**Fatty acid composition of retail almond milk sold in Thailand**

Unsweetened or original-flavoured almond milk products from Thai retail stores were analysed for their fatty acids by gas chromatography–mass spectrometry with absolute quantification. Almond milk is a water extract of ground almonds (Prunus dulcis), whose oil is rich in unsaturated fatty acids.

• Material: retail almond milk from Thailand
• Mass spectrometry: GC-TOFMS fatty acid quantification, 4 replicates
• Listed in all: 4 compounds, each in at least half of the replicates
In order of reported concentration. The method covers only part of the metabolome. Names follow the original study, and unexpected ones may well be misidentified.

• FA 18:1
• FA 18:2
• FA 16:0
• FA 18:0

Oleic acid (18:1) is by far the most abundant fatty acid, with linoleic acid (18:2) second. Saturated acids make up a small share. This monounsaturated-rich pattern is characteristic of almond oil and sets almond milk apart from soymilk, in which linoleic acid dominates.